== Mus musculus Sh2d4a – SH2 domain-containing protein 4A ==

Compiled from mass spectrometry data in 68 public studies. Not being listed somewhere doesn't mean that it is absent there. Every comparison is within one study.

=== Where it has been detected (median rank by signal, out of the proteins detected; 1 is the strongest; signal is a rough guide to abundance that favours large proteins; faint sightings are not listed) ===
glomeruli | no. 1400 of 9700 (1 study)
pancreatic cancer cells | no. 1400 of 7100 (1 study)
gastric epithelial cells | no. 1100 of 4400 (1 study)
pancreatic cancer organoids | no. 1500 of 5100 (1 study)
paw skin | no. 1900 of 6900 (2 studies, 1200 to 2600)
mIMCD3 cells | no. 2000 of 5400 (1 study)
reticulocytes | no. 1400 of 2500 (1 study)
pancreas | no. 2400 of 7400 (2 studies, 2200 to 2600)
small cell lung cancer cells | no. 2100 of 5700 (1 study)
colon epithelial cells | no. 2500 of 7300 (2 studies, 2300 to 2800)
glomerulus | no. 2100 of 5100 (4 studies, 1400 to 4300)
sublingual gland | no. 1900 of 3900 (1 study)
stomach | no. 2800 of 7700 (3 studies, 2400 to 4300)
submandibular gland | no. 2000 of 3900 (1 study)
colon | no. 2800 of 7500 (5 studies, 2500 to 4700)
heart | no. 2400 of 5400 (4 studies, 2300 to 3900)
intestinal epithelial cells | no. 3000 of 7300 (1 study)
intestinal organoids | no. 2600 of 5300 (2 studies, 2400 to 2800)
kidney glomerulus | no. 3500 of 8800 (1 study)
small intestine | no. 2900 of 6000 (2 studies, 2800 to 3000)
testis | no. 3600 of 8600 (3 studies, 890 to 4400)
podocytes | no. 3000 of 5500 (2 studies, 1500 to 4600)
large intestine | no. 3600 of 7300 (1 study)
visceral adipose tissue | no. 4000 of 8700 (1 study)
colon epithelium (Mus musculus with Citrobacter rodentium) | no. 3400 of 6300 (1 study)
ovary | no. 3900 of 7900 (1 study)
colon (Mus musculus with Citrobacter rodentium) | no. 3100 of 4700 (1 study)
Paneth cells | no. 3100 of 4600 (1 study)
Paneth cells (Mus musculus with Salmonella enterica) | no. 3100 of 4600 (1 study)
jejunum | no. 4000 of 7600 (2 studies, 3600 to 4400)
spleen | no. 4100 of 7900 (4 studies, 3800 to 5200)
brain | no. 4000 of 7400 (1 study)
kidney | no. 3900 of 6700 (8 studies, middle half 3400 to 4600)
distal colon | no. 3700 of 6000 (1 study)
soleus muscle | no. 3300 of 4800 (1 study)
heart left ventricle | no. 3400 of 5100 (2 studies, 3400 to 3500)
pancreatic epithelial cells | no. 3600 of 5400 (1 study)
subcutaneous adipose tissue | no. 4600 of 8700 (1 study)
lung | no. 4600 of 8200 (6 studies, 3700 to 6100)
proximal colon | no. 4000 of 5900 (1 study)
diaphragm | no. 4100 of 6100 (1 study)
hepatoma cells | no. 5000 of 8600 (1 study)
brown adipose tissue | no. 4900 of 7900 (1 study)
kidney tubules | no. 4400 of 6600 (1 study)
liver | no. 4700 of 7400 (5 studies, 3900 to 6300)
intestine | no. 5000 of 7800 (2 studies, 4700 to 5200)

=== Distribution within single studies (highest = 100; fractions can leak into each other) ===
podocytes 100
kidney 100, liver 53, brain 26
stomach 100, brain 66, small intestine 63, large intestine 62, down to kidney 30
paw skin 100

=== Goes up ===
mTOR inhibitor (5 days) vs normal E4.5 [single pre-implantation mouse embryos]: 3.5x (n=4)
wild-type C. rodentium-attached cells (6 dpi) vs uninfected [EpCAM+ colonic epithelial cells sorted from distal colon of C57BL/6 mice]: 1.5x (n=3)
CRM12 C. rodentium-attached cells (6 dpi) vs uninfected [EpCAM+ colonic epithelial cells sorted from distal colon of C57BL/6 mice]: 1.4x (n=3)
ethanol vs untreated, in Bbs4 knockout cells [mouse kidney medullary (KM) cells]: quantified only in Bbs4 KO EtOH (n=3)
Slc6a6 (TauT) knockout vs wild type [Lin-negative leukemia stem cells sorted from spleens of leukemic mice]: 3.3x (n=5)
CCl4 vs olive oil control [liver of male C57BL/6 mice]: 1.4x (n=3)
hepatocyte Tsc1 knockout vs wild type [livers of adult female mice after 24 h fasting]: 1.5x (n=4)

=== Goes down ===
Beng50 vs untreated, wild-type cells [cultured mouse cells with wild-type ZNG1]: 1.9x (n=4)
6-AN/Cys@ZIF-8 (24 h) vs untreated [mouse Hepa1-6 hepatoma cells]: 2.1x (n=4)
Ypel5 conditional knockout vs wild type [sorted blood reticulocytes of mice]: 1.5x (n=3)
Maea conditional knockout (Vav1-Cre) vs wild type [sorted blood reticulocytes of mice]: 1.9x (n=2)
Pkp2 conditional knockout vs control [right ventricle of mice]: 1.4x (n=5)
4 weeks vs 1 week of age [spleen of C57BL/6J mice]: 1.8x (n=10)
8 weeks vs 4 weeks of age [spleen of C57BL/6J mice]: 2.3x (n=10)

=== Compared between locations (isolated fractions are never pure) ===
kidney vs brain [Mus musculus]: 3.8x higher (n=2)
podocytes vs endothelial cells [Mus musculus]: quantified only in podocyte (n=5)